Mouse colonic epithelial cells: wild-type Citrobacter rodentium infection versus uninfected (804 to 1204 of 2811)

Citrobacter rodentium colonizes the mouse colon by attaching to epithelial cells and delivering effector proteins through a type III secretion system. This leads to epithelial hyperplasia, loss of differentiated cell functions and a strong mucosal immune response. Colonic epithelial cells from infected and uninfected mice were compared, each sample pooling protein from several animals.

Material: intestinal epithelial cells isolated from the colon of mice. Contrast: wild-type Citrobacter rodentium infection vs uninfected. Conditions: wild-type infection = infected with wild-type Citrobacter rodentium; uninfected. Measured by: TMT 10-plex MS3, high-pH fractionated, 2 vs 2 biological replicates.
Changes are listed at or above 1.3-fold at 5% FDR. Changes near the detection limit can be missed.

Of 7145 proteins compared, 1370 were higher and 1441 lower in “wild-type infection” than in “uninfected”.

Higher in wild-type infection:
gene	name	factor	replicates_agreeing
Zwint	Outer kinetochore KNL1 complex subunit ZWINT	1.7-fold	2/2
Hat1	Histone acetyltransferase type B catalytic subunit	1.7-fold	2/2
Ugt1a1	UDP-glucuronosyltransferase 1A1	1.7-fold	2/2
Fdft1	Squalene synthase	1.7-fold	2/2
Bcl7b	B-cell CLL/lymphoma 7 protein family member B	1.7-fold	2/2
Q9D7E4	UPF0449 protein C19orf25 homolog	1.7-fold	2/2
Gng5	Guanine nucleotide-binding protein G(I)/G(S)/G(O) subunit gamma-5	1.7-fold	2/2
Ccdc167	Coiled-coil domain-containing protein 167	1.7-fold	2/2
Gins2	DNA replication complex GINS protein PSF2	1.7-fold	2/2
Wdr75	WD repeat-containing protein 75	1.7-fold	2/2
Atf1	Cyclic AMP-dependent transcription factor ATF-1	1.7-fold	2/2
Larp4	La-related protein 4	1.7-fold	2/2
Plaur	Urokinase plasminogen activator surface receptor	1.7-fold	2/2
Shmt2	Serine hydroxymethyltransferase, mitochondrial	1.7-fold	2/2
Znhit6	Box C/D snoRNA protein 1	1.7-fold	2/2
Bms1	BMS1 homolog, ribosome assembly protein (Yeast)	1.7-fold	2/2
Sqle	Squalene monooxygenase	1.7-fold	2/2
Ewsr1	RNA-binding protein EWS	1.7-fold	2/2
Taf15	TAF15 RNA polymerase II, TATA box binding protein (TBP)-associated factor	1.7-fold	2/2
Ngrn	Neugrin	1.7-fold	2/2
Itgb2	Integrin beta	1.7-fold	2/2
Sarnp	SAP domain-containing ribonucleoprotein	1.7-fold	2/2
Fkbp11	Peptidyl-prolyl cis-trans isomerase FKBP11	1.7-fold	2/2
G3bp1	Ras GTPase-activating protein-binding protein 1	1.7-fold	2/2
Uri1	Unconventional prefoldin RPB5 interactor	1.7-fold	2/2
Tmf1	TATA element modulatory factor	1.7-fold	2/2
Cd47	Integrin-associated protein	1.7-fold	2/2
Nkapd1	NKAP domain-containing 1	1.7-fold	2/2
Uck2	Uridine-cytidine kinase 2	1.7-fold	2/2
Mnt	Max-binding protein MNT	1.7-fold	2/2
Bdp1	Transcription factor TFIIIB component B'' homolog	1.7-fold	2/2
Ralgapa2	Ral GTPase-activating protein subunit alpha-2	1.7-fold	2/2
Rrbp1	Ribosome-binding protein 1	1.7-fold	2/2
Zc3h13	Zinc finger CCCH domain-containing protein 13	1.7-fold	2/2
Impdh2	Inosine-5'-monophosphate dehydrogenase 2	1.7-fold	2/2
Saa1	Serum amyloid A-1 protein	1.7-fold	2/2
Slain2	SLAIN motif-containing protein 2	1.7-fold	2/2
Acsl4	Long-chain-fatty-acid--CoA ligase 4	1.7-fold	2/2
Igkv13-84	Immunoglobulin kappa chain variable 13-84	1.7-fold	2/2
Wdr36	WD repeat domain 36	1.7-fold	2/2
Cbx5	Chromobox protein homolog 5	1.7-fold	2/2
Spice1	Spindle and centriole-associated protein 1	1.7-fold	2/2
Smoc2	SPARC-related modular calcium-binding protein 2	1.7-fold	2/2
Ifitm3	Interferon-induced transmembrane protein 3	1.7-fold	2/2
Daglb	Diacylglycerol lipase-beta	1.7-fold	2/2
Q9D937	Uncharacterized protein C11orf98 homolog	1.7-fold	2/2
Eef1b	Elongation factor 1-beta	1.7-fold	2/2
Lrrfip1	Leucine-rich repeat flightless-interacting protein 1	1.7-fold	2/2
Kiaa1328	Protein hinderin	1.7-fold	2/2
Ripk2	Receptor-interacting serine/threonine-protein kinase 2	1.6-fold	2/2
Ddx47	RNA helicase	1.6-fold	2/2
Tmem131	Transmembrane protein 131	1.6-fold	2/2
Bcor	BCL-6 corepressor	1.6-fold	2/2
Isy1	Pre-mRNA-splicing factor ISY1 homolog	1.6-fold	2/2
Med19	Mediator of RNA polymerase II transcription subunit 19	1.6-fold	2/2
Apoc3	Apolipoprotein C-III	1.6-fold	2/2
Fas	Apo-1 antigen	1.6-fold	2/2
Lrrk1	Leucine-rich repeat serine/threonine-protein kinase 1	1.6-fold	2/2
Lcat	Phosphatidylcholine-sterol acyltransferase	1.6-fold	2/2
Pdss2	All trans-polyprenyl-diphosphate synthase PDSS2	1.6-fold	2/2
Zmat2	Zinc finger matrin-type protein 2	1.6-fold	2/2
Zcchc7	Zinc finger CCHC domain-containing protein 7	1.6-fold	2/2
Eloa	Elongin-A	1.6-fold	2/2
Timm17a	Mitochondrial import inner membrane translocase subunit Tim17-A	1.6-fold	2/2
Gch1	GTP cyclohydrolase 1	1.6-fold	2/2
Ddrgk1	DDRGK domain-containing protein 1	1.6-fold	2/2
Gbp7	Guanylate-binding protein 7	1.6-fold	2/2
Pex26	Peroxisome assembly protein 26	1.6-fold	2/2
Mia2	Melanoma inhibitory activity protein 2	1.6-fold	2/2
Gucy2c	Guanylyl cyclase C	1.6-fold	2/2
Pold3	DNA polymerase delta subunit 3	1.6-fold	2/2
Aspg	60 kDa lysophospholipase	1.6-fold	2/2
Bod1l	Biorientation of chromosomes in cell division protein 1-like 1	1.6-fold	2/2
Ncl	Nucleolin	1.6-fold	2/2
Ehmt1	Histone-lysine N-methyltransferase EHMT1	1.6-fold	2/2
Xdh	Xanthine dehydrogenase/oxidase	1.6-fold	2/2
Rplp2	Large ribosomal subunit protein P2	1.6-fold	2/2
Btf3	Transcription factor BTF3	1.6-fold	2/2
Cwc15	Spliceosome-associated protein CWC15 homolog	1.6-fold	2/2
Ash1l	Histone-lysine N-methyltransferase ASH1L	1.6-fold	2/2
H6pd	GDH/6PGL endoplasmic bifunctional protein	1.6-fold	2/2
Muc13	Mucin-13	1.6-fold	2/2
Ppp4r3b	Serine/threonine-protein phosphatase 4 regulatory subunit 3B	1.6-fold	2/2
Resf1	Retroelement silencing factor 1	1.6-fold	2/2
Utp11	Probable U3 small nucleolar RNA-associated protein 11	1.6-fold	2/2
Mmtag2	Multiple myeloma tumor-associated protein 2 homolog	1.6-fold	2/2
Adgrf1	Adhesion G-protein coupled receptor F1	1.6-fold	2/2
Mad2l1	Mitotic spindle assembly checkpoint protein MAD2A	1.6-fold	2/2
Maskbp3	Multiple ankyrin repeats single KH domain-binding protein 3	1.6-fold	2/2
Chlsn	Cholesin	1.6-fold	2/2
Lbr	Delta(14)-sterol reductase LBR	1.6-fold	2/2
Apc	Adenomatosis polyposis coli	1.6-fold	2/2
Kmt2d	[Histone H3]-lysine(4) N-trimethyltransferase	1.6-fold	2/2
Srsf1	Serine/arginine-rich splicing factor 1	1.6-fold	2/2
Rdh10	Retinol dehydrogenase 10	1.6-fold	2/2
Blnk	B-cell linker protein	1.6-fold	2/2
Cmss1	Protein CMSS1	1.6-fold	2/2
Haus8	HAUS augmin-like complex subunit 8	1.6-fold	2/2
Pbk	Lymphokine-activated killer T-cell-originated protein kinase	1.6-fold	2/2
Ik	Protein Red	1.6-fold	2/2
Fam117b	Protein FAM117B	1.6-fold	2/2
Creb1	Cyclic AMP-responsive element-binding protein 1	1.6-fold	2/2
Tmem214	Transmembrane protein 214	1.6-fold	2/2
B3galt5	Beta-1,3-galactosyltransferase 5	1.6-fold	2/2
Ccdc12	Coiled-coil domain-containing protein 12	1.6-fold	2/2
Rfc1	Replication factor C subunit 1	1.6-fold	2/2
Fam83c	Protein FAM83C	1.6-fold	2/2
Gbp2	Guanylate-binding protein 2	1.6-fold	2/2
Slc7a1	High affinity cationic amino acid transporter 1	1.6-fold	2/2
Apod	Apolipoprotein D	1.6-fold	2/2
Bcar1	Breast cancer anti-estrogen resistance protein 1	1.6-fold	2/2
Safb2	Scaffold attachment factor B2	1.6-fold	2/2
Nek6	Serine/threonine-protein kinase Nek6	1.6-fold	2/2
Oasl2	2'-5'-oligoadenylate synthase-like protein 2	1.6-fold	2/2
Limd1	LIM domain-containing protein 1	1.6-fold	2/2
Zc3h7a	Zinc finger CCCH type-containing 7 A	1.6-fold	2/2
Larp1	La-related protein 1	1.6-fold	2/2
Mis12	Protein MIS12 homolog	1.6-fold	2/2
Atf7ip	Activating transcription factor 7-interacting protein 1	1.6-fold	2/2
Fam3b	Protein FAM3B	1.6-fold	2/2
Tonsl	NF-kappa-B inhibitor-like protein 2	1.6-fold	2/2
Rbl1	Retinoblastoma-like protein 1	1.6-fold	2/2
Ubap2l	Ubiquitin-associated protein 2-like	1.6-fold	2/2
Brd8	Bromodomain-containing protein 8	1.6-fold	2/2
Zc3h8	Zinc finger CCCH domain-containing protein 8	1.6-fold	2/2
Pmvk	Phosphomevalonate kinase	1.6-fold	2/2
Cfdp1	Craniofacial development protein 1	1.6-fold	2/2
Lats1	Serine/threonine-protein kinase LATS1	1.6-fold	2/2
Hgh1	Protein HGH1 homolog	1.6-fold	2/2
Riok1	Serine/threonine-protein kinase RIO1	1.6-fold	2/2
Hexim1	Protein HEXIM1	1.6-fold	2/2
Phgdh	D-3-phosphoglycerate dehydrogenase	1.6-fold	2/2
Npm1	Nucleophosmin	1.6-fold	2/2
Zscan21	Zinc finger and SCAN domain-containing protein 21	1.6-fold	2/2
Npm3	Nucleoplasmin-3	1.6-fold	2/2
Haus7	HAUS augmin-like complex subunit 7	1.6-fold	2/2
Rprd2	Regulation of nuclear pre-mRNA domain-containing protein 2	1.6-fold	2/2
Rnaset2b	Ribonuclease T2-B	1.6-fold	2/2
Slc12a8	Solute carrier family 12 member 8	1.6-fold	2/2
Rps25	40S ribosomal protein S25	1.6-fold	2/2
Agps	Alkylglycerone-phosphate synthase	1.6-fold	2/2
Rplp1	Large ribosomal subunit protein P1	1.6-fold	2/2
Inip	SOSS complex subunit C	1.6-fold	2/2
Cdc34	Ubiquitin-conjugating enzyme E2 R1	1.6-fold	2/2
Mzt2	Mitotic-spindle organizing protein 2	1.6-fold	2/2
Ep400	E1A-binding protein p400	1.6-fold	2/2
Sppl2a	Signal peptide peptidase-like 2A	1.6-fold	2/2
Smad4	Mothers against decapentaplegic homolog 4	1.6-fold	2/2
Srsf3	Serine/arginine-rich splicing factor 3	1.6-fold	2/2
Zdhhc13	Palmitoyltransferase ZDHHC13	1.6-fold	2/2
Kmt2a	Histone-lysine N-methyltransferase 2A	1.6-fold	2/2
Pgam5	Serine/threonine-protein phosphatase PGAM5, mitochondrial	1.6-fold	2/2
Gcg	Pro-glucagon	1.6-fold	2/2
Mrpl54	Large ribosomal subunit protein mL54	1.6-fold	2/2
Rfc5	Replication factor C subunit 5	1.6-fold	2/2
Gtf2h5	General transcription factor IIH subunit 5	1.6-fold	2/2
Pigr	Polymeric immunoglobulin receptor	1.6-fold	2/2
Tgm2	Protein-glutamine gamma-glutamyltransferase 2	1.6-fold	2/2
Zc3h11a	Zinc finger CCCH domain-containing protein 11A	1.6-fold	2/2
Hspa5	Endoplasmic reticulum chaperone BiP	1.6-fold	2/2
Scaf8	SR-related and CTD-associated factor 8	1.6-fold	2/2
Vsig1	V-set and immunoglobulin domain-containing protein 1	1.6-fold	2/2
Pon1	Serum paraoxonase/arylesterase 1	1.6-fold	2/2
Polr1d	DNA-directed RNA polymerases I and III subunit RPAC2	1.6-fold	2/2
Vps72	Vacuolar protein sorting-associated protein 72 homolog	1.6-fold	2/2
Med21	Mediator of RNA polymerase II transcription subunit 21	1.6-fold	2/2
Utp23	rRNA-processing protein UTP23 homolog	1.6-fold	2/2
Rlim	E3 ubiquitin-protein ligase RLIM	1.6-fold	2/2
Mfap1b	Microfibrillar-associated protein 1B	1.6-fold	2/2
Morc3	MORC family CW-type zinc finger protein 3	1.6-fold	2/2
Acin1	Apoptotic chromatin condensation inducer in the nucleus	1.6-fold	2/2
Aldh18a1	Delta-1-pyrroline-5-carboxylate synthase	1.6-fold	2/2
H2-K1	H-2 class I histocompatibility antigen, K-K alpha chain	1.6-fold	2/2
Tssc4	U5 small nuclear ribonucleoprotein TSSC4	1.6-fold	2/2
Tnrc6c	Trinucleotide repeat-containing gene 6C protein	1.6-fold	2/2
Mrpl42	Large ribosomal subunit protein mL42	1.6-fold	2/2
Pex1	Peroxisomal ATPase PEX1	1.6-fold	2/2
Arglu1	Arginine and glutamate-rich protein 1	1.6-fold	2/2
Lpgat1	Acyl-CoA:lysophosphatidylglycerol acyltransferase 1	1.6-fold	2/2
Rfc3	Replication factor C subunit 3	1.6-fold	2/2
Dtx3l	E3 ubiquitin-protein ligase DTX3L	1.6-fold	2/2
Rnf128	E3 ubiquitin-protein ligase RNF128	1.5-fold	2/2
Polrmt	DNA-directed RNA polymerase, mitochondrial	1.5-fold	2/2
Dscc1	Sister chromatid cohesion protein DCC1	1.5-fold	2/2
Parp9	Protein mono-ADP-ribosyltransferase PARP9	1.5-fold	2/2
Bsdc1	BSD domain-containing protein 1	1.5-fold	2/2
Mdn1	Midasin	1.5-fold	2/2
Gramd3	GRAM domain-containing 3	1.5-fold	2/2
Prcc	Papillary Renal Cell carcinoma (Translocation-associated)	1.5-fold	2/2
S100a11	Protein S100-A11	1.5-fold	2/2
Irf2	Interferon regulatory factor 2	1.5-fold	2/2
Med29	Mediator of RNA polymerase II transcription subunit 29	1.5-fold	2/2
Sart1	U4/U6.U5 tri-snRNP-associated protein 1	1.5-fold	2/2
Cyp39a1	24-hydroxycholesterol 7-alpha-hydroxylase	1.5-fold	2/2
Cep131	Centrosomal protein of 131 kDa	1.5-fold	2/2
Zc3h4	Zinc finger CCCH domain-containing protein 4	1.5-fold	2/2
Crebbp	Histone lysine acetyltransferase CREBBP	1.5-fold	2/2
Nup153	Nuclear pore complex protein Nup153	1.5-fold	2/2
Pdss1	All trans-polyprenyl-diphosphate synthase PDSS1	1.5-fold	2/2
Pag1	Phosphoprotein associated with glycosphingolipid-enriched microdomains 1	1.5-fold	2/2
Cenpk	Centromere protein K	1.5-fold	2/2

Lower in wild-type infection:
symbol	protein	factor	replicates_agreeing
Etfdh	Electron transfer flavoprotein-ubiquinone oxidoreductase, mitochondrial	1.7-fold	2/2
Nit1	Deaminated glutathione amidase	1.7-fold	2/2
Col12a1	Collagen alpha-1(XII) chain	1.7-fold	2/2
Pcsk1n	ProSAAS	1.7-fold	2/2
Serpina3m	Serine protease inhibitor A3M	1.7-fold	2/2
Sdsl	Serine dehydratase-like	1.7-fold	2/2
Ak3	GTP:AMP phosphotransferase AK3, mitochondrial	1.7-fold	2/2
Matn2	Matrilin-2	1.7-fold	2/2
Adk	Adenosine kinase	1.7-fold	2/2
Bles03	UPF0696 protein C11orf68 homolog	1.7-fold	2/2
Lxn	Latexin	1.7-fold	2/2
Cbr3	Carbonyl reductase [NADPH] 3	1.7-fold	2/2
Aldh4a1	Delta-1-pyrroline-5-carboxylate dehydrogenase, mitochondrial	1.7-fold	2/2
Hdhd2	Haloacid dehalogenase-like hydrolase domain-containing protein 2	1.7-fold	2/2
Cd34	Hematopoietic progenitor cell antigen CD34	1.7-fold	2/2
Pgm2	Phosphopentomutase	1.7-fold	2/2
Pfn1	Profilin-1	1.7-fold	2/2
Slc8a1	Na(+)/Ca(2+)-exchange protein 1	1.7-fold	2/2
Slc9a2	Sodium/hydrogen exchanger 2	1.7-fold	2/2
Map2k1	Dual specificity mitogen-activated protein kinase kinase 1	1.7-fold	2/2
Tns1	Tensin-1	1.7-fold	2/2
Cnn1	Calponin-1	1.7-fold	2/2
Pgam1	Phosphoglycerate mutase 1	1.7-fold	2/2
Acot2	Acyl-coenzyme A thioesterase 2, mitochondrial	1.7-fold	2/2
Dglucy	D-glutamate cyclase, mitochondrial	1.7-fold	2/2
Cyfip1	Cytoplasmic FMR1-interacting protein	1.7-fold	2/2
Pde5a	Phosphodiesterase	1.7-fold	2/2
Pycr3	Pyrroline-5-carboxylate reductase 3	1.7-fold	2/2
Anxa13	Annexin A13	1.7-fold	2/2
Stradb	STE20-related kinase adapter protein beta	1.7-fold	2/2
Arrb1	Beta-arrestin-1	1.7-fold	2/2
Gstt2	Glutathione S-transferase theta-2	1.7-fold	2/2
Slc12a6	Solute carrier family 12 member 6	1.7-fold	2/2
Arhgap27	Rho GTPase-activating protein 27	1.7-fold	2/2
Ywhag	14-3-3 protein gamma	1.7-fold	2/2
Myh11	Myosin-11	1.7-fold	2/2
Scamp5	Secretory carrier-associated membrane protein 5	1.7-fold	2/2
Slc44a2	Choline transporter-like protein 2	1.7-fold	2/2
Niban1	Protein Niban 1	1.7-fold	2/2
Acy1	N-acyl-L-amino-acid amidohydrolase	1.7-fold	2/2
Kcnk5	Potassium channel TASK2	1.7-fold	2/2
Nadsyn1	Glutamine-dependent NAD(+) synthetase	1.7-fold	2/2
Tpp1	Tripeptidyl-peptidase 1	1.7-fold	2/2
Sod2	Superoxide dismutase [Mn], mitochondrial	1.7-fold	2/2
Eps8l2	Epidermal growth factor receptor kinase substrate 8-like protein 2	1.7-fold	2/2
Slc16a1	Monocarboxylate transporter 1	1.7-fold	2/2
Nme3	Nucleoside diphosphate kinase 3	1.7-fold	2/2
Eps8l3	Epidermal growth factor receptor kinase substrate 8-like protein 3	1.7-fold	2/2
Nagk	N-acetyl-D-glucosamine kinase	1.7-fold	2/2
Tst	Thiosulfate sulfurtransferase	1.7-fold	2/2
Aldh1a2	Retinal dehydrogenase 2	1.7-fold	2/2
Arl8a	ADP-ribosylation factor-like protein 8A	1.7-fold	2/2
Nt5c	5'(3')-deoxyribonucleotidase, cytosolic type	1.7-fold	2/2
Hspg2	Basement membrane-specific heparan sulfate proteoglycan core protein	1.7-fold	2/2
Acta2	Actin, aortic smooth muscle	1.7-fold	2/2
Pter	N-acetyltaurine hydrolase	1.7-fold	2/2
Upk3b	Uroplakin-3b	1.7-fold	2/2
Abi3bp	ABI gene family, member 3 (NESH)-binding protein	1.7-fold	2/2
Sptb	Spectrin beta chain	1.7-fold	2/2
Naprt	Nicotinate phosphoribosyltransferase	1.7-fold	2/2
Lactb	Serine beta-lactamase-like protein LACTB, mitochondrial	1.7-fold	2/2
Nmes1	Normal mucosa of esophagus-specific gene 1 protein	1.7-fold	2/2
Chkb	Choline/ethanolamine kinase	1.7-fold	2/2
Map2k6	Dual specificity mitogen-activated protein kinase kinase 6	1.7-fold	2/2
Prcp	Lysosomal Pro-X carboxypeptidase	1.7-fold	2/2
Igkv6-13	Immunoglobulin kappa variable 6-13	1.7-fold	2/2
Galt	Galactose-1-phosphate uridylyltransferase	1.7-fold	2/2
Lactb2	Endoribonuclease LACTB2	1.7-fold	2/2
Tbcel	Tubulin-specific chaperone cofactor E-like protein	1.7-fold	2/2
Setd7	Histone-lysine N-methyltransferase SETD7	1.7-fold	2/2
Anpep	Aminopeptidase N	1.7-fold	2/2
Ank3	Ankyrin-3	1.7-fold	2/2
Rap1gap2	Rap1 GTPase-activating protein 2	1.7-fold	2/2
Vwf	von Willebrand factor	1.7-fold	2/2
Galk1	Galactokinase	1.7-fold	2/2
Eipr1	EARP and GARP complex-interacting protein 1	1.7-fold	2/2
Aldoa	Fructose-bisphosphate aldolase	1.7-fold	2/2
Ighg2c	Immunoglobulin heavy constant gamma 2C	1.7-fold	2/2
Nxpe4	NXPE family member 4	1.7-fold	2/2
Scgn	Secretagogin	1.7-fold	2/2
Pctp	Phosphatidylcholine transfer protein	1.7-fold	2/2
Pgls	6-phosphogluconolactonase	1.7-fold	2/2
Rmdn1	Regulator of microtubule dynamics protein 1	1.7-fold	2/2
Mgst3	Glutathione S-transferase 3, mitochondrial	1.7-fold	2/2
Sptbn2	Spectrin beta chain	1.7-fold	2/2
Ddt	D-dopachrome decarboxylase	1.7-fold	2/2
Ppa1	Inorganic pyrophosphatase	1.7-fold	2/2
Sephs2	Selenide, water dikinase 2	1.7-fold	2/2
Crip1	Cysteine-rich protein 1	1.7-fold	2/2
Gstz1	Maleylacetoacetate isomerase	1.7-fold	2/2
Suox	Sulfite oxidase, mitochondrial	1.7-fold	2/2
Polg2	DNA polymerase subunit gamma-2	1.7-fold	2/2
Pgm2l1	Glucose 1,6-bisphosphate synthase	1.6-fold	2/2
Ephx2	Bifunctional epoxide hydrolase 2	1.6-fold	2/2
Fbln5	Fibulin-5	1.6-fold	2/2
St3gal3	CMP-N-acetylneuraminate-beta-1,4-galactoside alpha-2,3-sialyltransferase	1.6-fold	2/2
Blvra	Biliverdin reductase A	1.6-fold	2/2
Ank1	Ankyrin-1	1.6-fold	2/2
Oaf	Out at first protein homolog	1.6-fold	2/2
Cav1	Caveolin-1	1.6-fold	2/2
Hk1	Hexokinase	1.6-fold	2/2
Tubb4a	Tubulin beta-4A chain	1.6-fold	2/2
Akr1c19	Aldo-keto reductase family 1, member C19	1.6-fold	2/2
Spink1	Serine protease inhibitor Kazal-type 1	1.6-fold	2/2
Itpr2	Inositol 1,4,5-trisphosphate-gated calcium channel ITPR2	1.6-fold	2/2
Lum	Lumican	1.6-fold	2/2
Hacl1	2-hydroxyacyl-CoA lyase 1	1.6-fold	2/2
Ndufa2	NADH dehydrogenase [ubiquinone] 1 alpha subcomplex subunit 2	1.6-fold	2/2
Thnsl1	Threonine synthase-like 1	1.6-fold	2/2
Cotl1	Coactosin-like protein	1.6-fold	2/2
Alpk1	Alpha-protein kinase 1	1.6-fold	2/2
Pnpo	Pyridoxine-5'-phosphate oxidase	1.6-fold	2/2
Palld	Palladin	1.6-fold	2/2
4930523C07Rik	RIKEN cDNA 4930523C07 gene	1.6-fold	2/2
Cpt1a	Carnitine O-palmitoyltransferase 1, liver isoform	1.6-fold	2/2
Mdh1	Malate dehydrogenase, cytoplasmic	1.6-fold	2/2
Adap1	ArfGAP with dual PH domains 1	1.6-fold	2/2
Fbn1	Fibrillin-1	1.6-fold	2/2
Rab31	RAB31, member RAS oncogene family	1.6-fold	2/2
Ftl1	Ferritin	1.6-fold	2/2
Sufu	Suppressor of fused homolog	1.6-fold	2/2
Nipsnap2	Glioblastoma amplified sequence	1.6-fold	2/2
Ctss	Cathepsin S	1.6-fold	2/2
Fbln1	Fibulin-1	1.6-fold	2/2
Hsd17b8	(3R)-3-hydroxyacyl-CoA dehydrogenase	1.6-fold	2/2
Atl1	Atlastin-1	1.6-fold	2/2
Thbs4	Thrombospondin-4	1.6-fold	2/2
Senp8	Sentrin-specific protease 8	1.6-fold	2/2
Nck1	SH2/SH3 adapter protein Nck1	1.6-fold	2/2
Tollip	Toll-interacting protein	1.6-fold	2/2
Aco2	Aconitate hydratase, mitochondrial	1.6-fold	2/2
Vwa8	von Willebrand factor A domain-containing protein 8	1.6-fold	2/2
Rarres2	Retinoic acid receptor responder protein 2	1.6-fold	2/2
Acaa2	3-ketoacyl-CoA thiolase, mitochondrial	1.6-fold	2/2
Col6a2	Collagen alpha-2(VI) chain	1.6-fold	2/2
Dnajb4	DnaJ homolog subfamily B member 4	1.6-fold	2/2
Naxd	ATP-dependent (S)-NAD(P)H-hydrate dehydratase	1.6-fold	2/2
Foxo3	Forkhead box protein O3	1.6-fold	2/2
Gpd1l	Glycerol-3-phosphate dehydrogenase 1-like protein	1.6-fold	2/2
Sirt3	NAD-dependent protein deacetylase sirtuin-3	1.6-fold	2/2
Aspn	Asporin	1.6-fold	2/2
Adamtsl4	ADAMTS-like protein 4	1.6-fold	2/2
Tmed8	Protein TMED8	1.6-fold	2/2
Ca4	Carbonic anhydrase 4	1.6-fold	2/2
Ophn1	Oligophrenin-1	1.6-fold	2/2
Ptpa	Serine/threonine-protein phosphatase 2A activator	1.6-fold	2/2
Crk	Adapter molecule crk	1.6-fold	2/2
Papss1	Bifunctional 3'-phosphoadenosine 5'-phosphosulfate synthase 1	1.6-fold	2/2
Mat2b	Methionine adenosyltransferase 2 subunit beta	1.6-fold	2/2
Cyria	CYFIP-related Rac1 interactor A	1.6-fold	2/2
Ethe1	Persulfide dioxygenase ETHE1, mitochondrial	1.6-fold	2/2
Dtd1	D-aminoacyl-tRNA deacylase 1	1.6-fold	2/2
Tns4	Tensin-4	1.6-fold	2/2
Rnase4	Ribonuclease 4	1.6-fold	2/2
Plgrkt	Plasminogen receptor (KT)	1.6-fold	2/2
Pkm	Pyruvate kinase PKM	1.6-fold	2/2
Pygb	Glycogen phosphorylase, brain form	1.6-fold	2/2
Selenoh	Selenoprotein H	1.6-fold	2/2
Hint1	Adenosine 5'-monophosphoramidase HINT1	1.6-fold	2/2
Enah	Protein enabled homolog	1.6-fold	2/2
Cab39	Calcium-binding protein 39	1.6-fold	2/2
Stk10	Serine/threonine-protein kinase 10	1.6-fold	2/2
Ptpn11	Tyrosine-protein phosphatase non-receptor type 11	1.6-fold	2/2
Tubgcp5	Gamma-tubulin complex component 5	1.6-fold	2/2
Pcbd2	4a-hydroxytetrahydrobiopterin dehydratase	1.6-fold	2/2
Sdhb	Succinate dehydrogenase [ubiquinone] iron-sulfur subunit, mitochondrial	1.6-fold	2/2
Cacna2d1	Voltage-dependent calcium channel subunit alpha-2/delta-1	1.6-fold	2/2
Tk2	Thymidine kinase 2, mitochondrial	1.6-fold	2/2
Itih5	Inter-alpha-trypsin inhibitor heavy chain H5	1.6-fold	2/2
Otub1	Ubiquitin thioesterase OTUB1	1.6-fold	2/2
Vdac3	Non-selective voltage-gated ion channel VDAC3	1.6-fold	2/2
Hadh	Hydroxyacyl-coenzyme A dehydrogenase, mitochondrial	1.6-fold	2/2
Ptrh1	Probable peptidyl-tRNA hydrolase	1.6-fold	2/2
Urod	Uroporphyrinogen decarboxylase	1.6-fold	2/2
Cyp2c55	Cytochrome P450 2C55	1.6-fold	2/2
Akr1e1	Aldo-keto reductase family 1, member E1	1.6-fold	2/2
Noct	Nocturnin	1.6-fold	2/2
Meis2	Homeobox protein Meis2	1.6-fold	2/2
F13a1	Coagulation factor XIII A chain	1.6-fold	2/2
Agfg2	Arf-GAP domain and FG repeat-containing protein 2	1.6-fold	2/2
Stk26	Serine/threonine-protein kinase 26	1.6-fold	2/2
Qsox1	Sulfhydryl oxidase 1	1.6-fold	2/2
Osbpl1a	Oxysterol-binding protein-related protein 1	1.6-fold	2/2
Naxe	NAD(P)H-hydrate epimerase	1.6-fold	2/2
Bphl	Serine hydrolase BPHL	1.6-fold	2/2
Ilk	Scaffold protein ILK	1.6-fold	2/2
P01644	Ig kappa chain V-V region HP R16.7	1.6-fold	2/2
Glod4	Glyoxalase domain-containing protein 4	1.6-fold	2/2
Crip2	Cysteine-rich protein 2	1.6-fold	2/2
Lama4	Laminin subunit alpha-4	1.6-fold	2/2
Nt5c1a	Cytosolic 5'-nucleotidase 1A	1.6-fold	2/2
Aebp1	Adipocyte enhancer-binding protein 1	1.6-fold	2/2
Cpped1	Serine/threonine-protein phosphatase CPPED1	1.6-fold	2/2
Lmna	Prelamin-A/C	1.6-fold	2/2
Reep6	Receptor expression-enhancing protein 6	1.6-fold	2/2
Siae	Sialate O-acetylesterase	1.6-fold	2/2
Gss	Glutathione synthetase	1.6-fold	2/2
St3gal6	Type 2 lactosamine alpha-2,3-sialyltransferase	1.6-fold	2/2
Kit	Mast/stem cell growth factor receptor Kit	1.6-fold	2/2
Timp2	Metalloproteinase inhibitor 2	1.6-fold	2/2